Homo sapiens MRPS7 (Small ribosomal subunit protein uS7m) (entries 1 to 256 of 770)

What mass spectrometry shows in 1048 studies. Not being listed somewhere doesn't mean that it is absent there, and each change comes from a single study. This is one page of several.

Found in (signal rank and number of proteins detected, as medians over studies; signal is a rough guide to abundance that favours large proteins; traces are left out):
  Flp-In T-REx 293 cells  rank 650 of 8300 (1 study)
  glioma stem cells  rank 780 of 7000 (3 studies, 480 to 3100)
  MUTZ-3 cells  rank 610 of 4200 (1 study)
  NCI-H660 cells  rank 1100 of 9500 (1 study)
  PEO1 cells  rank 870 of 6300 (1 study)
  prostate cancer cells  rank 960 of 7100 (3 studies, 770 to 1800)
  cardiac organoids  rank 850 of 5200 (2 studies, 560 to 1100)
  anterior lens capsule  rank 930 of 5500 (1 study)
  N/TERT-1 keratinocytes  rank 1100 of 6900 (1 study)
  OV231 cells  rank 1100 of 7200 (1 study)
  valve interstitial cells  rank 1200 of 7600 (1 study)
  HSC-6 cells  rank 750 of 3200 (1 study)
  SK-N-BE(2)-C cells  rank 920 of 4700 (1 study)
  soleus muscle  rank 950 of 4700 (2 studies, 920 to 970)
  KMS-34 cells  rank 950 of 4700 (1 study)
  Huh7 cells (Homo sapiens with Severe acute respiratory syndrome coronavirus 2)  rank 1100 of 5900 (2 studies, 1000 to 1100)
  lung adenocarcinoma cells  rank 1200 of 7100 (2 studies, 640 to 1700)
  1321N1 cells  rank 1500 of 11000 (1 study)
  MEG-01 cells  rank 1200 of 7300 (2 studies, 1000 to 1400)
  T24 cells  rank 1100 of 5700 (3 studies, 850 to 2600)
  293T cells (Homo sapiens with Severe acute respiratory syndrome coronavirus 2)  rank 1200 of 7600 (1 study)
  KYSE-270 cells  rank 1300 of 8300 (1 study)
  gingival epithelial cells  rank 490 of 1100 (1 study)
  HCC1937 cells  rank 930 of 4100 (1 study)
  RH36 cells  rank 950 of 4300 (1 study)
  mammary xenograft tumor (Homo sapiens with Mus musculus)  rank 1300 of 8100 (1 study)
  iPSC-derived cardiomyocytes  rank 1100 of 6000 (7 studies, 930 to 2100)
  VL-17A cells  rank 1200 of 6100 (1 study)
  bladder cancer cell lines  rank 1000 of 4900 (1 study)
  lymphoma cell lines  rank 1400 of 9100 (1 study)
  prostate tumor orthograft (Homo sapiens with Mus musculus)  rank 820 of 3000 (1 study)
  SK-N-SH cells (Homo sapiens with Severe acute respiratory syndrome coronavirus 2)  rank 1000 of 4600 (1 study)
  OECM-1 cells  rank 1200 of 6700 (1 study)
  LNCaP cells  rank 1200 of 6000 (7 studies, 1100 to 2300)
  KM12C cells  rank 1300 of 6800 (1 study)
  OMM2.3 cells  rank 890 of 3300 (1 study)
  OVCAR-3 cells  rank 1300 of 7300 (3 studies, 1200 to 1400)
  T-REx-293 cells  rank 1300 of 7100 (2 studies, 960 to 1700)
  cultured cancer cells  rank 1400 of 8300 (1 study)
  Ramos cells  rank 1100 of 4500 (5 studies, 930 to 1600)
  gastric cancer cell lines  rank 1400 of 7500 (1 study)
  LS1034 cells  rank 1400 of 7900 (1 study)
  NB1 cells  rank 1500 of 8300 (2 studies, 1300 to 1600)
  HepG2 cells  rank 1300 of 6000 (20 studies, middle half 1100 to 1700)
  SNU-423 cells  rank 1300 of 6600 (1 study)
  451Lu cells  rank 1000 of 4000 (1 study)
  A375R cells  rank 1200 of 5600 (1 study)
  HT-29 cells  rank 1400 of 7100 (6 studies, 630 to 4200)
  RD cells  rank 1400 of 7700 (2 studies, 1100 to 1800)
  HEK293T cells (Homo sapiens with Severe acute respiratory syndrome coronavirus 2)  rank 1200 of 5200 (1 study)
  occipital artery  rank 1100 of 4200 (1 study)
  ACH-3P cells  rank 850 of 2600 (1 study)
  Flp-In 293 cells  rank 1500 of 7700 (1 study)
  HEK293 Flp-In cells  rank 1500 of 8400 (1 study)
  SU.86.86 cells  rank 1500 of 7900 (1 study)
  293T cells  rank 1200 of 5400 (2 studies)
  EA.hy926 cells  rank 1500 of 7900 (2 studies, 1200 to 1800)
  embryonic stem cells  rank 1400 of 7100 (6 studies, 900 to 3500)
  HUVEC-CS cells  rank 1300 of 5900 (1 study)
  BE(2)-C cells  rank 1300 of 5400 (2 studies, 1200 to 1300)
  Huh7 cells (Homo sapiens with MERS coronavirus)  rank 1400 of 6900 (1 study)
  PSN1 cells  rank 1600 of 8900 (1 study)
  proximal tubular epithelial cells  rank 1400 of 6400 (1 study)
  iPSC-derived midbrain progenitor cells  rank 1400 of 6700 (1 study)
  Huh7 cells  rank 1500 of 7200 (11 studies, middle half 1000 to 1700)
  SQ20B cells  rank 1000 of 3200 (1 study)
  neural stem cells  rank 1600 of 8400 (2 studies, 1500 to 1800)
  THP-1 macrophages (Homo sapiens with Vaccinia virus)  rank 1500 of 7200 (1 study)
  Huh1 cells  rank 1400 of 5900 (2 studies, 910 to 1800)
  C3A cells  rank 1100 of 3400 (1 study)
  SW620 cells  rank 1500 of 6500 (5 studies, 1100 to 2300)
  BLM cells  rank 1600 of 7700 (1 study)
  SK-MEL-28 cells  rank 1500 of 7000 (2 studies, 1500 to 1600)
  HL-60 cells  rank 1300 of 5400 (5 studies, 1000 to 2400)
  bone marrow stromal stem cells  rank 1100 of 3700 (1 study)
  SCC61 cells  rank 1100 of 3300 (1 study)
  H441 cells  rank 1600 of 7600 (3 studies, 940 to 1800)
  T-ALL cells  rank 1300 of 4800 (2 studies, 1200 to 1400)
  MD55A3 cells  rank 1600 of 7700 (1 study)
  NLF cells  rank 1100 of 3600 (1 study)
  MEL202 R625G-DEG cells  rank 1600 of 7900 (1 study)
  SK-MEL-2 cells  rank 1500 of 6600 (1 study)
  KM12SM cells  rank 1500 of 6700 (1 study)
  Calu-3 cells  rank 1600 of 7400 (2 studies, 1200 to 2000)
  SNU-C5 cells (Homo sapiens with Escherichia coli)  rank 1800 of 9100 (1 study)
  SW480 cells  rank 1500 of 6700 (8 studies, middle half 1300 to 1700)
  A549 cells (Homo sapiens with Influenza B virus)  rank 1400 of 5300 (1 study)
  H1688 cells  rank 880 of 2200 (1 study)
  MFM223 and MDA-MB-231 cells  rank 1600 of 6900 (1 study)
  right atrium  rank 1400 of 5200 (2 studies)
  cholangiocytes  rank 1600 of 7500 (1 study)
  liver metastasis  rank 1600 of 7000 (1 study)
  iPSC-derived endothelial cells  rank 1600 of 6700 (1 study)
  JSQ-3 cells  rank 1100 of 3300 (1 study)
  SNU-C5 cells  rank 1700 of 8000 (1 study)
  heart left ventricle  rank 1600 of 6800 (2 studies, 1100 to 2000)
  A549 cells (Homo sapiens with Influenza A virus)  rank 1600 of 7100 (4 studies, 1600 to 1900)
  MCF10A cells  rank 1500 of 6000 (8 studies, middle half 1300 to 1800)
  JHOC-5 cells  rank 1600 of 6900 (2 studies, 1200 to 2000)
  SaOS-2 cells  rank 1600 of 7000 (1 study)
  naive pluripotent stem cells  rank 1300 of 4300 (1 study)
  HK-2 cells (Homo sapiens with Severe acute respiratory syndrome coronavirus 2)  rank 1300 of 4300 (1 study)
  right atrial appendage  rank 1200 of 3900 (1 study)
  RC-K8 cells  rank 1700 of 7800 (1 study)
  D283 Med cells  rank 1900 of 9600 (1 study)
  A549 cells  rank 1500 of 6200 (25 studies, middle half 1500 to 1800)
  glioblastoma stem cells  rank 1100 of 2900 (2 studies, 930 to 1200)
  left atrium  rank 1400 of 5300 (1 study)
  liver spheroids  rank 1500 of 5900 (1 study)
  microglia  rank 1700 of 7200 (1 study)
  Calu-3 cells (Homo sapiens with Severe acute respiratory syndrome coronavirus 2)  rank 1700 of 7400 (4 studies, 1500 to 2700)
  OMM2.5 cells  rank 1200 of 3400 (1 study)
  MOLM-13 cells  rank 1500 of 5800 (3 studies, 1000 to 2300)
  induced pluripotent stem cells  rank 1700 of 7500 (16 studies, middle half 1400 to 2200)
  SK-MEL-147 cells  rank 1800 of 8000 (1 study)
  heart  rank 1200 of 3500 (4 studies, 910 to 1500)
  LS180 cells  rank 2100 of 11000 (1 study)
  iPSC-derived dopaminergic neurons  rank 1900 of 8800 (1 study)
  SW480 and SW620 cells  rank 1200 of 3700 (1 study)
  iPSC-derived myoblasts  rank 1500 of 5700 (1 study)
  K562 cells  rank 1600 of 5900 (21 studies, middle half 1300 to 2200)
  SK-BR-3 cells  rank 1500 of 5600 (3 studies, 1300 to 3700)
  HSMM-C3 cells  rank 1300 of 4100 (1 study)
  VCaP cells  rank 1600 of 6300 (2 studies)
  A549-ACE2 cells (Homo sapiens with Severe acute respiratory syndrome-related coronavirus)  rank 1600 of 5700 (1 study)
  rectal cancer  rank 1300 of 4000 (1 study)
  SK-OV-3 cells  rank 1300 of 3900 (5 studies, 270 to 2600)
  NBL-S cells  rank 1300 of 3900 (1 study)
  Expi293F cells  rank 1200 of 3400 (1 study)
  A549 cells (Homo sapiens with Human adenovirus C serotype 5)  rank 1600 of 5600 (1 study)
  Caco-2 cells (Homo sapiens with Severe acute respiratory syndrome coronavirus 2)  rank 1500 of 5100 (4 studies, 1100 to 3200)
  HMC3 cells  rank 1900 of 8100 (2 studies, 1300 to 2400)
  RERF-LC-KJ cells  rank 1200 of 3300 (1 study)
  tumor pericytes  rank 1600 of 5600 (1 study)
  mobilized peripheral blood CD34+ cells  rank 1900 of 8300 (1 study)
  Hep3B2.1-7 cells  rank 1700 of 6600 (1 study)
  AC16 cells (Homo sapiens with Severe acute respiratory syndrome coronavirus 2)  rank 1400 of 4400 (1 study)
  T47D cells  rank 1400 of 4300 (8 studies, middle half 1200 to 1500)
  CuFi-5 cells  rank 1300 of 3700 (1 study)
  PLB-985 cells  rank 1600 of 5900 (1 study)
  RPMI-8226 cells  rank 1500 of 4900 (3 studies, 1100 to 2400)
  A2780 cells  rank 1600 of 6100 (4 studies, 1400 to 2200)
  KM12 cells  rank 1600 of 5500 (2 studies, 880 to 2200)
  NCI-H1975 cells  rank 1900 of 7900 (1 study)
  Kasumi-1 cells  rank 1500 of 5200 (2 studies, 1000 to 2000)
  U-87 MG cells  rank 1800 of 7400 (3 studies, 1400 to 2000)
  HLE-B3 cells  rank 1400 of 4600 (1 study)
  OVSAHO cells  rank 1500 of 5000 (1 study)
  HaCaT cells  rank 1500 of 4900 (6 studies, 680 to 2100)
  SU-DIPGXIII cells  rank 1100 of 2600 (1 study)
  neural progenitor cells  rank 1800 of 7300 (3 studies, 1500 to 2100)
  NCI-H23 cells  rank 1700 of 6100 (2 studies, 1600 to 1700)
  leukemic stem/progenitor cells  rank 1900 of 7800 (1 study)
  HUVEC  rank 1700 of 6300 (6 studies, 1300 to 2900)
  A375 cells  rank 1700 of 6000 (13 studies, middle half 1400 to 2100)
  temporal artery  rank 1400 of 4200 (1 study)
  colon cancer cells  rank 1700 of 6100 (1 study)
  MDA-MB-415 cells  rank 1400 of 4000 (1 study)
  ERα-CALUX cells  rank 1500 of 4700 (1 study)
  pluripotent stem cells  rank 1600 of 5600 (1 study)
  HEK293 cells  rank 1700 of 6000 (44 studies, middle half 1200 to 2000)
  DU145 cells  rank 1700 of 6200 (2 studies, 1500 to 1900)
  SCC-25 cells  rank 1200 of 3300 (1 study)
  BT-20 cells  rank 1700 of 6000 (2 studies, 1300 to 2100)
  HEK293T cells  rank 1600 of 5600 (40 studies, middle half 1200 to 2000)
  A431 cells  rank 1900 of 7900 (3 studies, 1100 to 2000)
  skeletal muscle  rank 1200 of 2900 (6 studies, 530 to 2800)
  induced hepatocytes  rank 1700 of 5900 (1 study)
  TT cells  rank 2000 of 8100 (1 study)
  SD-1 cells  rank 1700 of 5700 (1 study)
  QH cells  rank 1300 of 3500 (1 study)
  Huh7 cells (Homo sapiens with SARS coronavirus)  rank 1800 of 6500 (1 study)
  HCT116 cells  rank 1600 of 5300 (33 studies, middle half 1300 to 1900)
  A549-ACE2 cells  rank 1700 of 5700 (3 studies, 1700 to 1800)
  H1299 cells  rank 1900 of 7300 (3 studies, 1100 to 2000)
  MCF-7 cells  rank 1500 of 4700 (27 studies, middle half 1200 to 1800)
  EBC-1 cells  rank 1600 of 5000 (2 studies, 1500 to 1600)
  HBEC3-KT cells  rank 1500 of 4600 (1 study)
  22Rv1 cells  rank 1600 of 5200 (7 studies, 1300 to 1900)
  A549-ACE2 cells (Homo sapiens with Severe acute respiratory syndrome coronavirus 2)  rank 1700 of 5700 (3 studies, 1600 to 1900)
  LP-1 cells  rank 2000 of 8100 (1 study)
  adrenal gland  rank 1900 of 6900 (2 studies, 1300 to 2500)
  OV81.2 cells  rank 1900 of 7200 (1 study)
  PC-3 cells  rank 1700 of 5800 (10 studies, middle half 1600 to 1800)
  RPE1 cells  rank 1500 of 4600 (3 studies, 1200 to 1700)
  prostate cancer organoids  rank 1900 of 7100 (1 study)
  hTERT RPE-1 cells  rank 1900 of 7100 (3 studies, 1500 to 4300)
  iPSC-derived astrocytes  rank 1900 of 6800 (3 studies, 130 to 3000)
  Caco-2 cells  rank 1700 of 5200 (5 studies, 1200 to 3000)
  UM-UC-3 cells  rank 1600 of 5200 (1 study)
  CD4+ T cells  rank 2000 of 7700 (2 studies, 1500 to 2500)
  SKOV3-IP1 cells  rank 1800 of 6300 (1 study)
  NUGC-4 cells  rank 1100 of 2300 (1 study)
  H460 cells  rank 1600 of 4800 (2 studies, 1500 to 1700)
  neurons  rank 1700 of 5800 (1 study)
  MelJuSo cells  rank 1600 of 5000 (2 studies, 1400 to 1800)
  RD cells (Homo sapiens with Enterovirus A71)  rank 1200 of 2600 (1 study)
  HEK293A cells  rank 1500 of 4400 (1 study)
  GP2d cells  rank 1800 of 6200 (1 study)
  U2OS cells  rank 1600 of 4800 (20 studies, middle half 1300 to 2000)
  CD8+ T cells  rank 1300 of 2900 (1 study)
  BxPC-3 cells  rank 1300 of 3300 (3 studies, 1300 to 1600)
  AC16 cells  rank 1900 of 6500 (2 studies, 1000 to 2700)
  HAP1 cells  rank 2000 of 7100 (11 studies, middle half 1800 to 2800)
  gingival fibroblasts (Homo sapiens with Human alphaherpesvirus 1)  rank 1700 of 5200 (1 study)
  MM.1S cells  rank 1700 of 5600 (8 studies, middle half 1300 to 2100)
  urothelial cells (Homo sapiens with BK polyomavirus)  rank 2000 of 7500 (1 study)
  kidney tubular epithelial cells  rank 2200 of 9200 (1 study)
  HCT-15 cells  rank 1800 of 5900 (2 studies, 830 to 2800)
  SIG-M5 cells  rank 1800 of 5800 (1 study)
  OCI-AML5 cells  rank 1800 of 5900 (1 study)
  hepatic stellate cells  rank 1900 of 6400 (1 study)
  A549 cells (Homo sapiens with Severe acute respiratory syndrome coronavirus 2)  rank 1500 of 4100 (4 studies, 1000 to 2000)
  SH-SY5Y cells  rank 2000 of 7300 (14 studies, middle half 1600 to 2300)
  myospheres  rank 1200 of 2500 (1 study)
  PNT1A cells  rank 1700 of 5300 (1 study)
  glioblastoma cells  rank 1900 of 6400 (5 studies, 1800 to 3300)
  colorectal adenoma  rank 1700 of 5200 (2 studies, 1500 to 2000)
  BT-474 cells  rank 1800 of 5800 (4 studies, 1700 to 1900)
  trophectoderm-like cells  rank 2200 of 8600 (1 study)
  WM239A cells  rank 2000 of 7200 (1 study)
  endothelial colony forming cells  rank 2200 of 8300 (1 study)
  GAMG cells  rank 2000 of 7000 (2 studies, 1600 to 2400)
  1411H cells  rank 1100 of 2100 (1 study)
  iPSC-derived cardiac cells  rank 2000 of 6800 (1 study)
  OCI-AML2 cells  rank 1800 of 5200 (2 studies, 1400 to 2100)
  GSC456 glioblastoma stem cells  rank 2000 of 7000 (1 study)
  BT-549 cells  rank 2100 of 7000 (3 studies, 1900 to 3100)
  OE33 cells  rank 1700 of 4600 (2 studies, 1400 to 1900)
  Hs 578T cells  rank 1800 of 5600 (2 studies, 1100 to 2500)
  urothelial cells  rank 2100 of 7500 (1 study)
  Mono-Mac-6 cells  rank 1900 of 6000 (1 study)
  cancer cell lines  rank 2100 of 6900 (2 studies, 1200 to 3000)
  astrocytes (Homo sapiens with Human immunodeficiency virus 1 with Severe acute respiratory syndrome coronavirus 2)  rank 1800 of 5600 (1 study)
  THP-1 macrophages  rank 1800 of 5200 (6 studies, 1200 to 2200)
  trophoblast stem cells  rank 1800 of 5200 (2 studies, 1700 to 1800)
  internal thoracic artery endothelial cells  rank 1400 of 3000 (1 study)
  double-positive cells  rank 1900 of 5800 (1 study)
  KG-1 cells  rank 1900 of 6000 (1 study)
  low-grade serous ovarian carcinoma cell lines  rank 1800 of 5500 (1 study)
  hepatocyte-like cells  rank 1400 of 3300 (1 study)
  OCI-Ly1 cells  rank 2200 of 7900 (1 study)
  LNCaP AI cells  rank 2100 of 6700 (1 study)
  pancreatic cancer cells  rank 2000 of 6300 (3 studies, 900 to 2500)
  DKFZ-BT40 cells  rank 1900 of 5600 (1 study)
  HFFF-TERT fibroblasts (Homo sapiens with Human betaherpesvirus 5)  rank 2100 of 7000 (2 studies, 1600 to 2600)
  fibroblasts (Homo sapiens with Human betaherpesvirus 5)  rank 2100 of 6900 (1 study)
  1BR3-hTERT cells  rank 2200 of 7400 (1 study)
  SW1463 cells  rank 2300 of 8600 (1 study)
  pericytes (Homo sapiens with Severe acute respiratory syndrome coronavirus 2)  rank 2000 of 6500 (1 study)
  Panc-1 cells  rank 2000 of 6200 (6 studies, 1500 to 3200)
  pericytes (Homo sapiens with Human immunodeficiency virus 1 with Severe acute respiratory syndrome coronavirus 2)  rank 2000 of 6500 (1 study)
  JJN-3 cells  rank 2300 of 8400 (1 study)
  cultured breast cell line  rank 2100 of 6900 (1 study)
  dermal microvascular endothelial cells  rank 2100 of 6700 (2 studies, 1600 to 2600)
  NCI-H292 cells  rank 1200 of 2000 (1 study)